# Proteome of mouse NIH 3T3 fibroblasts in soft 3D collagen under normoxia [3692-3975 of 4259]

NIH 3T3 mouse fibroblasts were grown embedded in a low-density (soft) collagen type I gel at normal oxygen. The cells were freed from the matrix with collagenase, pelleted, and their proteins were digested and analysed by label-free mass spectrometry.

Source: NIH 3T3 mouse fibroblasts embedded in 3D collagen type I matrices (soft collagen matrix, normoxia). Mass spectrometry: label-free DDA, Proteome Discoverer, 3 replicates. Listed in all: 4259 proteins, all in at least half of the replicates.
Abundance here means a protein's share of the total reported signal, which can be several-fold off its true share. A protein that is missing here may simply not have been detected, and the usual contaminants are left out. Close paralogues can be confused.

* Autophagy protein 5 (Atg5) — 5.1 ppm
* Isochorismatase domain-containing protein 2A (Isoc2a) — 5.1 ppm
* Very long chain fatty acid elongase 1 (Elovl1) — 5.1 ppm
* Uncharacterized protein FLJ45252 homolog (Q6PIU9) — 5.1 ppm
* Neurogenic locus notch homolog protein 2 (Notch2) — 5 ppm
* Nitric oxide synthase-interacting protein (Nosip) — 5 ppm
* Histone deacetylase complex subunit SAP130 (Sap130) — 5 ppm
* Rho guanine nucleotide exchange factor 10 (Arhgef10) — 5 ppm
* HAUS augmin-like complex subunit 7 (Haus7) — 5 ppm
* CMP-N-acetylneuraminate-beta-galactosamide-alpha-2,3-sialyltransferase 1 (St3gal1) — 5 ppm
* E3 ubiquitin-protein ligase BRE1A (Rnf20) — 5 ppm
* Pre-B-cell leukemia transcription factor 1 (Pbx1) — 5 ppm
* Mitochondrial nicotinamide adenine dinucleotide transporter SLC25A51 (Slc25a51) — 5 ppm
* RAB7A-interacting MON1-CCZ1 complex subunit 1 (Rimoc1) — 5 ppm
* Adenosine deaminase (Ada) — 5 ppm
* HEAT repeat-containing protein 5A (Heatr5a) — 5 ppm
* Mitochondrial glutathione transporter SLC25A40 (Slc25a40) — 5 ppm
* Scavenger receptor class F member 2 (Scarf2) — 4.9 ppm
* tRNA-splicing endonuclease subunit Sen34 (Tsen34) — 4.9 ppm
* Oligosaccharyltransferase complex subunit OSTC (Ostc) — 4.9 ppm
* OCIA domain-containing protein 2 (Ociad2) — 4.9 ppm
* Importin-8 (Ipo8) — 4.9 ppm
* Formylglycine-generating enzyme (Sumf1) — 4.9 ppm
* Upstream stimulatory factor 2 (Usf2) — 4.9 ppm
* 40S small subunit processome assembly factor 1 (Fsaf1) — 4.9 ppm
* Transcription initiation factor IIA subunit 1 (Gtf2a1) — 4.9 ppm
* Cyclin-dependent kinase 2 (Cdk2) — 4.9 ppm
* Ribosome production factor 1 (Rpf1) — 4.9 ppm
* Metalloproteinase inhibitor 2 (Timp2) — 4.8 ppm
* Vacuolar ATPase assembly integral membrane protein Vma21 (Vma21) — 4.8 ppm
* COMM domain-containing protein 7 (Commd7) — 4.8 ppm
* CCR4-NOT transcription complex subunit 2 (Cnot2) — 4.8 ppm
* Protein phosphatase 1L (Ppm1l) — 4.8 ppm
* E3 ubiquitin-protein ligase HECTD3 (Hectd3) — 4.8 ppm
* MHC class II regulatory factor RFX1 (Rfx1) — 4.8 ppm
* Rho guanine nucleotide exchange factor 25 (Arhgef25) — 4.8 ppm
* Protein OS-9 (Os9) — 4.8 ppm
* RING finger protein 214 (Rnf214) — 4.8 ppm
* Anthrax toxin receptor 1 (Antxr1) — 4.8 ppm
* STARD3 N-terminal-like protein (Stard3nl) — 4.8 ppm
* Peptide-N(4)-(N-acetyl-beta-glucosaminyl)asparagine amidase (Ngly1) — 4.8 ppm
* E3 ubiquitin-protein ligase RAD18 (Rad18) — 4.8 ppm
* Microtubule-associated protein 1 light chain 3 alpha (Map1lc3a) — 4.8 ppm
* Sorting nexin-15 (Snx15) — 4.8 ppm
* High mobility group protein 20A (Hmg20a) — 4.8 ppm
* 2-methoxy-6-polyprenyl-1,4-benzoquinol methylase, mitochondrial (Coq5) — 4.8 ppm
* Lysyl oxidase homolog 3 (Loxl3) — 4.8 ppm
* TBC1 domain family member 8B (Tbc1d8b) — 4.7 ppm
* U3 small nucleolar RNA-associated protein NOL7 (Nol7) — 4.7 ppm
* Methylmalonyl-CoA epimerase, mitochondrial (Mcee) — 4.7 ppm
* CLIP-associating protein 2 (Clasp2) — 4.7 ppm
* Integrator complex subunit 13 (IntS13) — 4.7 ppm
* RNA-binding protein 4B (Rbm4b) — 4.7 ppm
* DnaJ homolog subfamily C member 15 (Dnajc15) — 4.7 ppm
* Regulator of G-protein signaling 10 (Rgs10) — 4.7 ppm
* Aspartate--tRNA ligase, mitochondrial (Dars2) — 4.7 ppm
* Titin (Ttn) — 4.7 ppm
* Chromosome transmission fidelity protein 18 homolog (Chtf18) — 4.7 ppm
* Translocon-associated protein subunit beta (Ssr2) — 4.7 ppm
* CCR4-NOT transcription complex subunit 11 (Cnot11) — 4.7 ppm
* Cyclin-K (Ccnk) — 4.7 ppm
* Surfeit locus protein 1 (Surf1) — 4.7 ppm
* OTU domain-containing protein 4 (Otud4) — 4.7 ppm
* ER lumen protein-retaining receptor 2 (Kdelr2) — 4.6 ppm
* ADP-ribosylation factor-binding protein GGA2 (Gga2) — 4.6 ppm
* Alpha-1,6-mannosyl-glycoprotein 2-beta-N-acetylglucosaminyltransferase (Mgat2) — 4.6 ppm
* Proteasome subunit beta type-10 (Psmb10) — 4.6 ppm
* Protein DPCD (Dpcd) — 4.6 ppm
* 1-acyl-sn-glycerol-3-phosphate acyltransferase gamma (Agpat3) — 4.6 ppm
* Sideroflexin-2 (Sfxn2) — 4.6 ppm
* Uridine phosphorylase 1 (Upp1) — 4.6 ppm
* Adenine nucleotide translocase lysine N-methyltransferase (Antkmt) — 4.5 ppm
* Tumor necrosis factor receptor superfamily member 6 (Fas) — 4.5 ppm
* Enoyl-CoA hydratase domain-containing protein 3, mitochondrial (Echdc3) — 4.5 ppm
* Mitochondrial import inner membrane translocase subunit Tim21 (Timm21) — 4.5 ppm
* Protein Smaug homolog 2 (Samd4b) — 4.5 ppm
* Protein numb homolog (Numb) — 4.5 ppm
* 5'-3' exonuclease PLD3 (Pld3) — 4.5 ppm
* 24-hydroxycholesterol 7-alpha-hydroxylase (Cyp39a1) — 4.5 ppm
* Transcription factor ETV6 (Etv6) — 4.4 ppm
* Double-stranded RNA-specific editase 1 (Adarb1) — 4.4 ppm
* 3-ketodihydrosphingosine reductase (Kdsr) — 4.4 ppm
* CTD small phosphatase-like protein 2 (Ctdspl2) — 4.4 ppm
* Histone deacetylase 3 (Hdac3) — 4.4 ppm
* Transformation/transcription domain-associated protein (Trrap) — 4.4 ppm
* Rab GTPase-activating protein 1-like (Rabgap1l) — 4.4 ppm
* N-alpha-acetyltransferase 30 (Naa30) — 4.4 ppm
* U3 small nucleolar ribonucleoprotein protein IMP4 (Imp4) — 4.4 ppm
* Adenylyl cyclase-associated protein 2 (Cap2) — 4.4 ppm
* E3 ubiquitin-protein ligase RNF25 (Rnf25) — 4.4 ppm
* Septin-10 (Septin10) — 4.4 ppm
* Glucose-induced degradation protein 8 homolog (Gid8) — 4.3 ppm
* Rab11 family-interacting protein 1 (Rab11fip1) — 4.3 ppm
* D-aminoacyl-tRNA deacylase 2 (Dtd2) — 4.3 ppm
* Multiple inositol polyphosphate phosphatase 1 (Minpp1) — 4.3 ppm
* Nitric oxide-associated protein 1 (Noa1) — 4.3 ppm
* Nucleolar protein 9 (Nop9) — 4.3 ppm
* 1,5-anhydro-D-fructose reductase (Akr1e2) — 4.3 ppm
* Focadhesin (Focad) — 4.3 ppm
* Ubiquinol-cytochrome c reductase complex assembly factor 2 (Uqcc2) — 4.3 ppm
* DNA polymerase epsilon subunit 3 (Pole3) — 4.2 ppm
* Mediator of RNA polymerase II transcription subunit 23 (Med23) — 4.2 ppm
* Esterase OVCA2 (Ovca2) — 4.2 ppm
* Wolframin (Wfs1) — 4.2 ppm
* Chitobiosyldiphosphodolichol beta-mannosyltransferase (Alg1) — 4.2 ppm
* Putative monooxygenase p33MONOX (P33monox) — 4.2 ppm
* Sarcosine dehydrogenase, mitochondrial (Sardh) — 4.2 ppm
* Pyruvate dehydrogenase phosphatase regulatory subunit, mitochondrial (Pdpr) — 4.1 ppm
* Glycerol-3-phosphate acyltransferase 3 (Gpat3) — 4.1 ppm
* Caspase-8 (Casp8) — 4.1 ppm
* Nuclear transcription factor Y subunit alpha (Nfya) — 4.1 ppm
* DNA-directed RNA polymerase II subunit RPB4 (Polr2d) — 4.1 ppm
* Cyclic AMP-dependent transcription factor ATF-1 (Atf1) — 4.1 ppm
* Kinesin-like protein KIF1B (Kif1b) — 4.1 ppm
* Mediator of RNA polymerase II transcription subunit 22 (Med22) — 4.1 ppm
* Thyroid receptor-interacting protein 6 (Trip6) — 4.1 ppm
* E3 ubiquitin-protein ligase RMND5A (Rmnd5a) — 4.1 ppm
* Protein archease (Zbtb8os) — 4.1 ppm
* Epsin-2 (Epn2) — 4.1 ppm
* Arginine-hydroxylase NDUFAF5, mitochondrial (Ndufaf5) — 4 ppm
* Biogenesis of lysosome-related organelles complex 1 subunit 4 (Bloc1s4) — 4 ppm
* Large ribosomal subunit protein mL55 (Mrpl55) — 4 ppm
* Acetyl-CoA carboxylase 2 (Acacb) — 4 ppm
* Geranylgeranyl transferase type-2 subunit beta (Rabggtb) — 4 ppm
* Long-chain fatty acid transport protein 4 (Slc27a4) — 4 ppm
* Probable cytosolic iron-sulfur protein assembly protein CIAO1 (Ciao1) — 4 ppm
* Lys-63-specific deubiquitinase BRCC36 (Brcc3) — 4 ppm
* FHF complex subunit HOOK interacting protein 2A (Fhip2a) — 4 ppm
* GRIP and coiled-coil domain-containing protein 2 (Gcc2) — 3.9 ppm
* Serine/threonine-protein kinase Nek1 (Nek1) — 3.9 ppm
* 5'-AMP-activated protein kinase subunit beta-1 (Prkab1) — 3.9 ppm
* Vacuole membrane protein 1 (Vmp1) — 3.9 ppm
* Secernin-2 (Scrn2) — 3.9 ppm
* Methylated-DNA--protein-cysteine methyltransferase (Mgmt) — 3.9 ppm
* HAUS augmin-like complex subunit 3 (Haus3) — 3.9 ppm
* Transcription factor Sp3 (Sp3) — 3.9 ppm
* Alpha-ketoglutarate-dependent dioxygenase alkB homolog 3 (Alkbh3) — 3.9 ppm
* Breast cancer anti-estrogen resistance protein 1 (Bcar1) — 3.9 ppm
* B-cell lymphoma/leukemia 10 (Bcl10) — 3.9 ppm
* Tubby-related protein 3 (Tulp3) — 3.9 ppm
* SRSF protein kinase 2 (Srpk2) — 3.8 ppm
* BCL2/adenovirus E1B 19 kDa protein-interacting protein 3 (Bnip3) — 3.8 ppm
* Complex I assembly factor TMEM126B, mitochondrial (Tmem126b) — 3.8 ppm
* Diphthine methyl ester synthase (Dph5) — 3.8 ppm
* Cilia- and flagella-associated protein 36 (Cfap36) — 3.8 ppm
* Trophoblast glycoprotein (Tpbg) — 3.8 ppm
* Iron-sulfur cluster co-chaperone protein HscB (Hscb) — 3.8 ppm
* Conserved oligomeric Golgi complex subunit 3 (Cog3) — 3.8 ppm
* Serine/threonine-protein phosphatase 2B catalytic subunit beta isoform (Ppp3cb) — 3.8 ppm
* Galectin-8 (Lgals8) — 3.8 ppm
* HEAT repeat-containing protein 6 (Heatr6) — 3.8 ppm
* Syntaxin-6 (Stx6) — 3.8 ppm
* CCR4-NOT transcription complex subunit 8 (Cnot8) — 3.7 ppm
* Mitogen-activated protein kinase kinase kinase 7 (Map3k7) — 3.7 ppm
* HAUS augmin-like complex subunit 4 (Haus4) — 3.7 ppm
* Probable ribosome biogenesis protein RLP24 (Rsl24d1) — 3.7 ppm
* BRCA1-associated protein (Brap) — 3.7 ppm
* ATP-dependent RNA helicase DDX51 (Ddx51) — 3.7 ppm
* Polypeptide N-acetylgalactosaminyltransferase 1 (Galnt1) — 3.7 ppm
* Ras-related protein Rab-22A (Rab22a) — 3.7 ppm
* Inositol polyphosphate 1-phosphatase (Inpp1) — 3.7 ppm
* Large neutral amino acids transporter small subunit 1 (Slc7a5) — 3.6 ppm
* Ribonuclease H2 subunit B (Rnaseh2b) — 3.6 ppm
* DnaJ homolog subfamily B member 2 (Dnajb2) — 3.6 ppm
* Hamartin (Tsc1) — 3.6 ppm, seen in 2 of 3
* Ran-binding protein 9 (Ranbp9) — 3.6 ppm
* tRNA methyltransferase 10 homolog A (Trmt10a) — 3.6 ppm
* Solute carrier family 12 member 9 (Slc12a9) — 3.6 ppm
* Vesicle transport protein USE1 (Use1) — 3.6 ppm
* Amyloid beta precursor protein binding family B member 2 (Apbb2) — 3.6 ppm
* Echinoderm microtubule-associated protein-like 2 (Eml2) — 3.6 ppm, seen in 2 of 3
* 5-aminolevulinate synthase, non-specific, mitochondrial (Alas1) — 3.6 ppm
* COMM domain-containing protein 4 (Commd4) — 3.6 ppm
* Amyloid beta A4 precursor protein-binding family B member 1-interacting protein (Apbb1ip) — 3.5 ppm
* Activating signal cointegrator 1 complex subunit 2 (Ascc2) — 3.5 ppm
* Protein max (Max) — 3.5 ppm
* Calcineurin subunit B type 1 (Ppp3r1) — 3.5 ppm
* N-acetylgalactosamine-6-sulfatase (Galns) — 3.5 ppm
* U6 snRNA-associated Sm-like protein LSm7 (Lsm7) — 3.5 ppm
* Histone-lysine N-methyltransferase EHMT2 (Ehmt2) — 3.5 ppm
* Oxidation resistance protein 1 (Oxr1) — 3.5 ppm
* Signal transducer and activator of transcription 5B (Stat5b) — 3.5 ppm
* Presenilin-associated rhomboid-like protein, mitochondrial (Parl) — 3.5 ppm
* Zinc finger protein 385A (Znf385a) — 3.5 ppm
* Tubulin beta-2B chain (Tubb2b) — 3.5 ppm
* Adaptin ear-binding coat-associated protein 2 (Necap2) — 3.5 ppm
* STING ER exit protein (Steep1) — 3.5 ppm
* Succinate-semialdehyde dehydrogenase, mitochondrial (Aldh5a1) — 3.5 ppm
* SWI/SNF-related matrix-associated actin-dependent regulator of chromatin subfamily A member 2 (Smarca2) — 3.5 ppm
* Leucine-rich repeat-containing protein 41 (Lrrc41) — 3.4 ppm
* Ubiquitin carboxyl-terminal hydrolase 30 (Usp30) — 3.4 ppm
* Exostosin-like 2 (Extl2) — 3.4 ppm
* Intersectin-1 (Itsn1) — 3.4 ppm
* Oxysterol-binding protein-related protein 2 (Osbpl2) — 3.4 ppm
* Enhancer of mRNA-decapping protein 3 (Edc3) — 3.4 ppm
* Zinc finger protein 37 (Zfp37) — 3.4 ppm
* Protein transport protein Sec16A (Sec16a) — 3.4 ppm
* Myotubularin-related protein 5 (Sbf1) — 3.4 ppm
* Lathosterol oxidase (Sc5d) — 3.4 ppm
* Intraflagellar transport protein 25 homolog (Ift25) — 3.4 ppm
* Huntingtin (Htt) — 3.4 ppm
* Dynein axonemal assembly factor 5 (Dnaaf5) — 3.4 ppm
* Conserved oligomeric Golgi complex subunit 7 (Cog7) — 3.4 ppm
* Ubiquilin-4 (Ubqln4) — 3.4 ppm
* Dysbindin (Dtnbp1) — 3.4 ppm
* Sodium/hydrogen exchanger 6 (Slc9a6) — 3.4 ppm
* Neutral amino acid transporter A (Slc1a4) — 3.3 ppm
* Proton-coupled zinc antiporter SLC30A9, mitochondrial (Slc30a9) — 3.3 ppm
* Son of sevenless homolog 1 (Sos1) — 3.3 ppm
* Ran-binding protein 6 (Ranbp6) — 3.3 ppm
* Nuclear receptor corepressor 2 (Ncor2) — 3.3 ppm
* BSD domain-containing protein 1 (Bsdc1) — 3.3 ppm
* Cyclin-T1 (Ccnt1) — 3.3 ppm
* Stromal membrane-associated protein 2 (Smap2) — 3.3 ppm
* Multidrug resistance-associated protein 1 (Abcc1) — 3.3 ppm
* Chromatin assembly factor 1 subunit B (Chaf1b) — 3.3 ppm
* Chitinase domain-containing protein 1 (Chid1) — 3.3 ppm
* Cytochrome b-c1 complex subunit 6, mitochondrial (Uqcrh) — 3.3 ppm
* Breakpoint cluster region protein (Bcr) — 3.2 ppm
* Hydroxysteroid dehydrogenase-like protein 2 (Hsdl2) — 3.2 ppm
* Tubulin beta-4A chain (Tubb4a) — 3.2 ppm
* Ragulator complex protein LAMTOR5 (Lamtor5) — 3.2 ppm
* Guanine nucleotide-binding protein G(I)/G(S)/G(T) subunit beta-3 (Gnb3) — 3.2 ppm
* GrpE protein homolog 2, mitochondrial (Grpel2) — 3.2 ppm
* HIRA-interacting protein 3 (Hirip3) — 3.2 ppm
* Integrator complex assembly factor WDR73 (Wdr73) — 3.2 ppm
* ATP-dependent DNA helicase DDX31 (Ddx31) — 3.2 ppm
* Death-inducer obliterator 1 (Dido1) — 3.2 ppm
* Rho GTPase-activating protein 10 (Arhgap10) — 3.2 ppm
* Large ribosomal subunit protein bL34m (Mrpl34) — 3.2 ppm
* DNA replication complex GINS protein PSF3 (Gins3) — 3.2 ppm
* RNA-binding protein 33 (Rbm33) — 3.2 ppm
* Cysteine protease ATG4B (Atg4b) — 3.2 ppm
* LYR motif-containing protein 2 (Lyrm2) — 3.2 ppm
* Vesicle transport through interaction with t-SNAREs homolog 1A (Vti1a) — 3.2 ppm
* Induced myeloid leukemia cell differentiation protein Mcl-1 homolog (Mcl1) — 3.2 ppm
* Coiled-coil and C2 domain-containing protein 1A (Cc2d1a) — 3.2 ppm
* Glycogen synthase kinase-3 alpha (Gsk3a) — 3.1 ppm
* Deoxycytidine kinase (Dck) — 3.1 ppm
* WD repeat domain phosphoinositide-interacting protein 1 (Wipi1) — 3.1 ppm
* Serine/threonine-protein phosphatase 2A 56 kDa regulatory subunit alpha isoform (Ppp2r5a) — 3.1 ppm
* Cyclin-A2 (Ccna2) — 3.1 ppm
* Bifunctional UDP-N-acetylglucosamine 2-epimerase/N-acetylmannosamine kinase (Gne) — 3.1 ppm
* TBC1 domain family member 2B (Tbc1d2b) — 3.1 ppm
* Structural maintenance of chromosomes protein 6 (Smc6) — 3.1 ppm
* Protein LTV1 homolog (Ltv1) — 3.1 ppm
* A-kinase anchor protein 9 (Akap9) — 3 ppm
* Rab-like protein 6 (Rabl6) — 3 ppm
* Dual specificity protein phosphatase 12 (Dusp12) — 3 ppm
* 1-acyl-sn-glycerol-3-phosphate acyltransferase delta (Agpat4) — 3 ppm
* Putative ATP-dependent RNA helicase DHX57 (Dhx57) — 3 ppm
* Forkhead box protein P4 (Foxp4) — 3 ppm
* Vacuolar ATPase assembly protein VMA22 (Vma22) — 3 ppm
* EKC/KEOPS complex subunit Tp53rkb (Tp53rkb) — 3 ppm
* RUS family member 1 (Rusf1) — 3 ppm
* Protein PALS2 (Pals2) — 3 ppm
* Vacuolar protein sorting-associated protein 16 homolog (Vps16) — 3 ppm
* Plastin-1 (Pls1) — 3 ppm
* Tetratricopeptide repeat protein 23-like (Ttc23l) — 3 ppm
* Large ribosomal subunit protein uL30m (Mrpl30) — 3 ppm
* Protein EFR3 homolog A (Efr3a) — 3 ppm
* Paired mesoderm homeobox protein 2 (Prrx2) — 3 ppm
* R3H and coiled-coil domain-containing protein 1 (R3hcc1) — 3 ppm
* HBS1-like protein (Hbs1l) — 2.9 ppm
* Kinesin-like protein KIF23 (Kif23) — 2.9 ppm
* Protein capicua homolog (Cic) — 2.9 ppm
* Oncostatin-M-specific receptor subunit beta (Osmr) — 2.9 ppm
* Trafficking protein particle complex subunit 2 (Trappc2) — 2.9 ppm
* Ubiquitin carboxyl-terminal hydrolase 8 (Usp8) — 2.9 ppm
* G kinase-anchoring protein 1 (Gkap1) — 2.9 ppm
* Interferon regulatory factor 2-binding protein 1 (Irf2bp1) — 2.9 ppm
* Zinc finger CCCH domain-containing protein 13 (Zc3h13) — 2.9 ppm
* Aldo-keto reductase family 1 member C18 (Akr1c18) — 2.9 ppm
* Phosphorylated adapter RNA export protein (Phax) — 2.9 ppm
* Acylphosphatase-2 (Acyp2) — 2.9 ppm
* TBC1 domain family member 2A (Tbc1d2) — 2.8 ppm
* Arf-GAP domain and FG repeat-containing protein 2 (Agfg2) — 2.8 ppm
* Calcium uptake protein 2, mitochondrial (Micu2) — 2.8 ppm
* UPF0461 protein C5orf24 homolog (Q80X32) — 2.8 ppm
* General transcription factor 3C polypeptide 2 (Gtf3c2) — 2.8 ppm
* Phosducin-like protein (Pdcl) — 2.8 ppm
* E3 ubiquitin-protein ligase ZNF598 (Znf598) — 2.8 ppm
* Leucine-rich repeat-containing protein 58 (Lrrc58) — 2.8 ppm
* Sphingomyelin phosphodiesterase 2 (Smpd2) — 2.8 ppm